# EPHA1 (Ephrin type-A receptor 1) in Homo sapiens

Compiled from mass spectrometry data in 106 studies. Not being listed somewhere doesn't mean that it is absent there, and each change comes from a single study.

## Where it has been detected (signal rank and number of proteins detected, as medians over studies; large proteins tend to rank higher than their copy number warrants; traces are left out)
• germinal vesicle oocytes | no. 970 of 6000 (1 study)
• blood plasma | no. 360 of 610 (2 studies, 190 to 540)
• urine | no. 680 of 2000 (5 studies, 240 to 1100)
• embryonic stem cells | no. 1600 of 6900 (5 studies, 1300 to 3500)
• induced pluripotent stem cells | no. 1700 of 7700 (14 studies, middle half 1500 to 1900)
• amniotic fluid | no. 830 of 1800 (1 study)
• esophagus | no. 1800 of 6000 (1 study)
• 2-cell embryo | no. 2000 of 6100 (1 study)
• N/TERT-1 keratinocytes | no. 2200 of 6900 (1 study)
• PEO1 cells | no. 2100 of 6300 (1 study)
• NT2-D1 cells | no. 1800 of 4800 (1 study)
• organotypic epidermis | no. 2400 of 6700 (1 study)
• SW48 cells | no. 1700 of 3400 (1 study)
• GP2d cells | no. 2400 of 6200 (1 study)
• iPSC-derived cardiomyocyte differentiation culture | no. 2000 of 4400 (1 study)
• cultured cancer cells | no. 2800 of 8300 (1 study)
• jejunal enteroids | no. 2700 of 6700 (1 study)
• blastocyst | no. 2500 of 5800 (1 study)
• H9 embryonic stem cells | no. 2300 of 4600 (1 study)
• NCI-H292 cells | no. 2700 of 6000 (1 study)
• enteroids | no. 2800 of 6300 (1 study)
• induced hepatocytes | no. 2700 of 5900 (1 study)
• trophectoderm-like cells | no. 3300 of 8600 (1 study)
• OE33 cells | no. 2700 of 5500 (1 study)
• skin organoid epidermis | no. 3400 of 7100 (1 study)
• MDA-MB-231 cells | no. 4000 of 9400 (1 study)
• LS180 cells | no. 4400 of 11000 (1 study)
• HBEC3-KT cells | no. 2900 of 4600 (1 study)
• cerebral organoids | no. 3200 of 5400 (1 study)
• AGS cells | no. 3200 of 5300 (3 studies, 2600 to 4700)
• SCC13 cells | no. 3000 of 4400 (1 study)
• induced neurons | no. 3700 of 6500 (2 studies, 1600 to 5800)
• iPSC-derived cardiomyocytes | no. 4900 of 11000 (1 study)
• OVCAR-3 cells | no. 4500 of 8700 (2 studies, 2700 to 6200)
• intestinal epithelial cell monolayers | no. 3600 of 5500 (1 study)
• hESC-derived organoids | no. 4100 of 7200 (1 study)
• jejunal mucosa | no. 4000 of 6400 (1 study)
• gastric cancer cell lines | no. 4300 of 7500 (1 study)
• HEK293 cells | no. 5300 of 11000 (1 study)
• KM12SM cells | no. 4200 of 6700 (1 study)
• transplanted colon organoids | no. 4200 of 6700 (1 study)
• Huh7 cells | no. 4400 of 7200 (1 study)
• A431 cells | no. 4700 of 8000 (2 studies, 4300 to 5000)
• colon organoids | no. 4500 of 7500 (1 study)
• LS1034 cells | no. 4700 of 7900 (1 study)
• colorectal cancer organoids | no. 4300 of 6400 (1 study)
• KM12C cells | no. 4400 of 6800 (1 study)
• HCT116 cells | no. 4600 of 7300 (4 studies, 4100 to 6200)
• colon goblet cells | no. 4500 of 6800 (1 study)
• skin tumor | no. 4400 of 6500 (1 study)
• foreskin fibroblasts | no. 5300 of 9000 (1 study)
• embryoid bodies | no. 4800 of 7200 (1 study)
• BT-20 cells | no. 5100 of 8100 (1 study)
• MCF7 and T47D cells | no. 5000 of 7400 (1 study)
• HT-29 cells | no. 5500 of 9100 (3 studies, 3000 to 6400)
• MCF7 cells | no. 5300 of 8300 (5 studies, 4700 to 5700)
• MCF10A cells | no. 5100 of 7400 (3 studies, 3400 to 6500)
• SU.86.86 cells | no. 5400 of 7900 (1 study)
• colorectal tumor | no. 6800 of 10000 (1 study)

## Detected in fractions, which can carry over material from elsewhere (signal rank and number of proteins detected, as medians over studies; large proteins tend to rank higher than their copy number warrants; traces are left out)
• HaCaT cells, cell surface | no. 150 of 1100 (1 study)
• N/TERT keratinocytes, cell surface | no. 250 of 2800 (1 study)
• 1411H cells, culture medium | no. 240 of 990 (1 study)
• Man-13 embryonic stem cells, culture medium | no. 370 of 2300 (1 study)
• urine, extracellular vesicles | no. 450 of 2800 (2 studies, 320 to 580)
• colorectal cancer organoids, culture medium | no. 740 of 3700 (1 study)
• pancreatic cancer cell lines, cell surface | no. 1000 of 3600 (1 study)
• angular gyrus, sarkosyl-insoluble fraction | no. 1800 of 7500 (1 study)
• LS1034 cells, culture medium | no. 1600 of 5700 (1 study)

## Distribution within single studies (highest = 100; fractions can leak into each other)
• upper aerodigestive tract cancer cell lines 100, large intestine cancer cell lines 79, stomach cancer cell lines 75, urinary tract cancer cells 66, down to kidney cancer cell lines 16
• HCC70 cells 100, HCC1937 cells 98, HCC1954 cells 89, SK-BR-3 cells 72, down to BT-549 cells 36
• SUM185PE cells 100, HCC1937 cells 74, MDA-MB-468 cells 70, MDA-MB-453 cells 57, down to BT-549 cells 41
• induced pluripotent stem cells 100, embryoid bodies 21, foreskin fibroblasts 17
• induced pluripotent stem cells 100, HT-29 cells 50, RKO cells 12
• embryonic stem cells 100, embryoid bodies 48, foreskin fibroblasts 43
• MOLT-13 cells 100, COG-LL-317 cells 61, TANOUE cells 13, TMD5 cells 11, down to DND-41 cells 4
• Caco-2 cells membranes 100, PNT2 cells membranes 27
• induced pluripotent stem cells 100
• NCI-H1437 cells culture medium 100, NCI-H1975 cells culture medium 81

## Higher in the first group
• microsatellite stable colorectal cancer vs healthy colon — newly synthesized secreted proteins in culture medium of patient-derived colon organoids — 7x (n=3)
• WEHI-092 (10 µM, 6 h) vs DMSO — human DLD-1 colorectal cancer cells — 1.7x (n=5)
• WEHI-092 (6 h) vs DMSO — human DLD-1 colorectal adenocarcinoma cells — 1.7x (n=5)
• iPSC 201B7 vs parental dermal fibroblasts — human induced pluripotent stem cells 201B7 vs human dermal fibroblasts HDF1388 in culture — quantified only in iPSC (n=3)
• STARD7 shRNA knockdown vs control shRNA — human MCF7 breast cancer cells — 1.6x (n=3)
• recipients 4 weeks after transplantation vs donors before transplantation — urine of people in living kidney transplantation — 2x (n=23)
• recipients 1 year after transplantation vs donors before transplantation — urine of people in living kidney transplantation — 3.4x (n=4)

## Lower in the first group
• SARS-CoV-2 infection vs mock, both vehicle-treated — primary normal human bronchial epithelial cells (NHBE) grown in culture — 1.7x (n=6)
• cortical organoids (IDMA medium) vs undifferentiated iPSCs — 10-week cortical organoids differentiated from human induced pluripotent stem cells vs human induced pluripotent stem cells (UCLiOO017-A-1 line) — quantified only in iPSC (n=3)
• embryoid bodies vs iPSCs — embryoid bodies differentiated from human hi12 iPSCs vs human hi12 induced pluripotent stem cells — 4.7x (n=3)
• embryoid body differentiation vs undifferentiated stem cells — embryoid bodies differentiated from human H9 embryonic stem cells vs human H9 embryonic stem cells — 2.1x (n=3)
• embryoid body differentiation vs undifferentiated stem cells — embryoid bodies differentiated from human HS980 embryonic stem cells vs human HS980 embryonic stem cells — 1.4x (n=3)
• induced hepatocytes vs iPSCs, both control — induced hepatocytes differentiated from human iPSCs in culture vs human induced pluripotent stem cells — 3.2x (n=5)
• Ngn2-induced neurons (18 days) vs hiPSCs — human hiPSC-derived Ngn2-induced neurons vs human hiPSCs — 21x (n=2)
• day 2 vs day 0 of neuronal differentiation — H9 human embryonic stem cells differentiating into induced neurons by NGN2 induction — 2.4x (n=2)
• day 4 vs day 0 of neuronal differentiation — H9 human embryonic stem cells differentiating into induced neurons by NGN2 induction — 16x (n=2)
• day 6 vs day 0 of neuronal differentiation — H9 human embryonic stem cells differentiating into induced neurons by NGN2 induction — 32x (n=2)
• day 8 vs day 0 of neuronal differentiation — H9 human embryonic stem cells differentiating into induced neurons by NGN2 induction — 26x (n=2); this study has 2 more such comparisons
• day 7 of neuronal induction vs undifferentiated iPSCs — human iPSC-derived cells carrying doxycycline-inducible NGN2, cultured feeder-free — 22x (n=3)
• day 14 of neuronal induction vs undifferentiated iPSCs — human iPSC-derived cells carrying doxycycline-inducible NGN2, cultured feeder-free — 26x (n=3)
• iPSC-derived endothelial cells (day 21) vs undifferentiated iPSCs — human iPSC-derived endothelial cells vs human induced pluripotent stem cells — quantified only in iPSC (n=3)
• day 17 of differentiation vs day 0 — human induced pluripotent stem cells differentiated into keratinocytes in culture — 3x (n=5)
• day 3 of neuronal differentiation vs undifferentiated iPSCs — human KOLF2.1J iPSCs differentiated into neurons in culture — 8x (n=5)
• day 21 of neuronal differentiation vs undifferentiated iPSCs — human KOLF2.1J iPSCs differentiated into neurons in culture — 3.5x (n=5)
• day 3 vs day 0 of doxycycline-induced NGN3 differentiation — human NGN3-inducible iPSC-derived neurons (NGN3m line) differentiated in culture — quantified only in Day 0 (n=3)
• day 5 vs day 0 of doxycycline-induced NGN3 differentiation — human NGN3-inducible iPSC-derived neurons (NGN3m line) differentiated in culture — quantified only in Day 0 (n=3)
• day 4 of differentiation vs day 0 iPSCs — human Ff-I01 iPSCs differentiated into hepatocyte-like cells in 2D culture — 2.3x (n=2)
• day 7 of differentiation vs day 0 iPSCs — human Ff-I01 iPSCs differentiated into hepatocyte-like cells in 2D culture — 2.2x (n=3)
• day 9 of differentiation vs day 0 iPSCs — human Ff-I01 iPSCs differentiated into hepatocyte-like cells in 2D culture — 2.2x (n=3)
• day 11 of differentiation vs day 0 iPSCs — human Ff-I01 iPSCs differentiated into hepatocyte-like cells in 2D culture — 1.7x (n=3); this study has 2 more such comparisons
• apical-out suspension culture vs Matrigel culture, both in differentiation medium for 6 days — human jejunal enteroids derived from adult stem cells — 7.2x (n=4)
• large cell neuroendocrine carcinoma vs adenocarcinoma — early-stage non-small cell lung cancer tumours — 1.5x (n=10)
• E6 medium (no FGF2 or TGFβ, 48 h) vs E8 medium — conditioned culture medium of human Man-13 embryonic stem cells — 2.7x (n=4)
• long-term estrogen-deprived (LTED) vs parental, both serum-starved and unstimulated — human MCF7 breast cancer cells — 1.7x (n=3)
• tamoxifen-resistant (TAMR) vs parental, both serum-starved and unstimulated — human MCF7 breast cancer cells — quantified only in parental 0 min (n=3)
• tamoxifen-resistant (TAMR) cells with 4-hydroxytamoxifen vs parental cells in normal medium — human MCF7 breast cancer cells — 3.2x (n=3)
• IFN-γ (24 h) vs no IFN-γ, both with PTP4A1 siRNA — human NCI-H1944 lung adenocarcinoma cells — 1.8x (n=3)
• IFN-γ (48 h) vs no IFN-γ, both with PTP4A1 siRNA — human NCI-H1944 lung adenocarcinoma cells — 3.1x (n=3)
• 500 nM brequinar (7 days) vs DMSO — human PaTu-8902 pancreatic cancer cells — 1.3x (n=3)
• 5 uM brequinar (7 days) vs DMSO — human PaTu-8902 pancreatic cancer cells — 2x (n=3)
• 1 day vs 0 min of differentiation — human pluripotent stem cells differentiating into cerebral organoids — 1.4x (n=4)
• 4 days vs 0 min of differentiation — human pluripotent stem cells differentiating into cerebral organoids — 2.1x (n=4)
• 8 days vs 0 min of differentiation — human pluripotent stem cells differentiating into cerebral organoids — 1.9x (n=4)
• 2% DMSO vs N2B27 medium without DMSO — human naive pluripotent stem cells differentiated in 2D culture toward trophectoderm — 2.4x

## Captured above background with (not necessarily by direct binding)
• GFP-TSPN6 pull-down vs GFP alone — anti-GFP pull-downs from human MCF-7 cells overexpressing GFP-tagged proteins vs anti-GFP pull-downs from human MCF-7 cells overexpressing GFP — quantified only in GFP-TSPN6 (n=4)

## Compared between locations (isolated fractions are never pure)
• membrane/organelle fraction vs cytosol, resting cells — Homo sapiens CD4+ T cells — 2.2x higher (n=3)
• fibroblasts vs iPSCs — Homo sapiens — 5.9x lower (n=3)
• foreskin fibroblasts vs H9 embryonic stem cells — Homo sapiens — 2.3x lower (n=3)
• foreskin fibroblasts vs HS980 embryonic stem cells — Homo sapiens — 1.4x lower (n=3)
• HT-29 cells vs iPSCs — Homo sapiens — 2x lower (n=3)
• HUVECs vs iPSCs — Homo sapiens — quantified only in iPSC (n=3)
• hiPS cells vs HEK293 cells, both carrying inducible KRAB-dCas9 — Homo sapiens — 38x higher (n=3)
• RKO cells vs iPSCs — Homo sapiens — 8.4x lower (n=3)

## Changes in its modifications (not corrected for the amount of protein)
• S906 phosphorylation (P21709): 10% serum (10 min) vs untreated — human DLD-1 cells — 63x higher (n=4)
• S906 phosphorylation (P21709): 10% serum (10 min) vs untreated — human HaCaT cells — 9.3x higher (n=4)
• S908 phosphorylation (P21709): 10% serum (10 min) vs untreated — human DLD-1 cells — 8x higher (n=4)
• S908 phosphorylation (P21709): 10% serum (10 min) vs untreated — human HaCaT cells — 8.3x higher (n=4)
• S910 phosphorylation (P21709): 10% serum (10 min) vs untreated — human HaCaT cells — 1.5x lower (n=4)
• S910 phosphorylation (P21709): 8 days vs 0 min of differentiation — human pluripotent stem cells differentiating into cerebral organoids — 1.5x lower (n=4)
• Y781 phosphorylation (P21709): 10% serum (10 min) vs untreated — human BT-474 cells — 2.7x higher (n=4)
• Y781 phosphotyrosine (P21709): ETC-159 (56 h) vs vehicle — orthotopic xenograft tumours of human HPAF-II pancreatic cancer cells in NSG mice — 2.3x higher (n=5)